Proteins co-purifying with catalytically inactive HA-Tent5a in rat INS-1E beta cells

Tent5a is a cytoplasmic terminal nucleotidyltransferase that adds adenosines to mRNA 3′ ends, stabilising transcripts such as insulin mRNA in beta cells. Here an HA-tagged Tent5a carrying a mutation that abolishes its catalytic activity (M1) was induced for 48 hours in the rat insulinoma line INS-1E and immunoprecipitated with anti-HA beads. Uninduced cells processed identically serve as the background control, so the comparison shows which proteins bind the enzyme independently of its polyadenylating activity.

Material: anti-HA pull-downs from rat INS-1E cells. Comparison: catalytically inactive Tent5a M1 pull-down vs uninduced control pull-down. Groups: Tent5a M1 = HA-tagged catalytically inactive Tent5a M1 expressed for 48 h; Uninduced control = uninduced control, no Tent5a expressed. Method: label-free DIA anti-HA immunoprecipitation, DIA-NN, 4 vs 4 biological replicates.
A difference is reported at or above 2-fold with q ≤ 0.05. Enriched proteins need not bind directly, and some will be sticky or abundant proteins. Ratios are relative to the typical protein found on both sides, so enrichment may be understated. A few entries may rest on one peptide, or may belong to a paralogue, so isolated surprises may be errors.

Of 259 proteins tested, 97 were enriched.

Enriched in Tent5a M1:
Fndc3b: 230x, 4/4 agree; Slc25a11: 33x, 4/4 agree; Rtcb: 32x, 4/4 agree; Ndufa4: 28x, 4/4 agree; Caprin1: 19x, 4/4 agree; Arf4: 18x, 4/4 agree; Slc25a5: 18x, 4/4 agree; Tufm: 17x, 4/4 agree; Mtch2: 16x, 4/4 agree; Slc25a3: 16x, 4/4 agree; Tubb4b: 12x, 4/4 agree; Nono: 12x, 4/4 agree; Pkm: 12x, 4/4 agree; Ddx1: 11x, 4/4 agree; Atp2a2: 11x, 4/4 agree; Slc25a4: 10x, 4/4 agree; Rps3: 8.2x, 4/4 agree; Arf5: 7.8x, 4/4 agree; Pklr: 7.5x, 4/4 agree; Hspd1: 7.3x, 4/4 agree; Erlin2: 7x, 4/4 agree; Atp5f1c: 6.8x, 4/4 agree; Atp5f1b: 6.7x, 4/4 agree; Sfpq: 6.4x, 4/4 agree; Pcbp1: 6.1x, 4/4 agree.
Camk2b: 6x, 4/4 agree; Atp5po: 5.5x, 4/4 agree; Tuba1c: 5.3x, 4/4 agree; Rpn1: 5.2x, 4/4 agree; Fxr2: 4.5x, 4/4 agree; Tubb5: 4.5x, 4/4 agree; Eef2: 4.3x, 4/4 agree; Vdac3: 4.3x, 4/4 agree; Tmpo: 4.3x, 4/4 agree; Ddx3x: 4.1x, 4/4 agree; Hadha: 3.7x, 4/4 agree; Eef1a1: 3.4x, 4/4 agree; Immt: 3x, 4/4 agree; Rps20: 3x, 4/4 agree; Atxn2l: 2.9x, 4/4 agree; Ybx1: 2.8x, 4/4 agree; Eif4a1: 2.1x, 4/4 agree; Ran: 2x, 4/4 agree.

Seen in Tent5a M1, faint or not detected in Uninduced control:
Tuba4a: 4/4 replicates; Slc25a10: 4/4 replicates; Gnas: 4/4 replicates; Slc25a13: 4/4 replicates; Slc2a2: 4/4 replicates; Rps12: 4/4 replicates; Nudt11: 4/4 replicates; Slc25a12: 4/4 replicates; Micos13: 4/4 replicates; Dpm1: 4/4 replicates; Slc25a53: 4/4 replicates; Cfl1: 4/4 replicates; Dnajb11: 4/4 replicates; Atp5mk: 4/4 replicates; Uqcrq: 4/4 replicates; Sfxn3: 4/4 replicates; Dnaja2: 4/4 replicates; Farsa: 4/4 replicates; Atp2a3: 4/4 replicates; Gnb1/Gnb2: 4/4 replicates; Rps27l: 4/4 replicates; Rack1: 4/4 replicates; Park7: 4/4 replicates.
Timm50: 4/4 replicates; Cdipt: 4/4 replicates; Hsd17b10: 4/4 replicates; Preb: 4/4 replicates; Hsd17b12: 4/4 replicates; Dstn: 4/4 replicates; Sqor: 4/4 replicates; Cdk1: 4/4 replicates; Cct8: 4/4 replicates; Cct3: 4/4 replicates; Rpl30: 4/4 replicates; Chchd3: 4/4 replicates; Mcm3: 4/4 replicates; Acp1: 4/4 replicates; Tubb3: 4/4 replicates; Slc27a4: 4/4 replicates; Tfrc: 4/4 replicates; Rap1gap2: 4/4 replicates; Slc25a22: 4/4 replicates; Sec61a1: 4/4 replicates; Arf3/Arf1: 4/4 replicates; Ssr1: 4/4 replicates; Arl8a: 4/4 replicates.
Fus: 4/4 replicates; Copg1: 4/4 replicates; Lmnb1: 4/4 replicates; Umps: 4/4 replicates; Alg2: 4/4 replicates; Cct5: 4/4 replicates; Dpysl2: 4/4 replicates; Psma7: 4/4 replicates.

Fndc3b, the ER-membrane protein that recruits Tent5 enzymes to the endoplasmic reticulum, is by far the most enriched partner, indicating that the inactive enzyme still docks at the ER. Several RNA-binding proteins co-purify, among them Caprin-1, the paraspeckle proteins NONO and SFPQ, PCBP1, and the tRNA-ligase components RtcB and DDX1. Many mitochondrial inner-membrane carriers, ATP synthase subunits and tubulins are also enriched; such proteins are frequent nonspecific passengers in pull-downs and should be interpreted cautiously.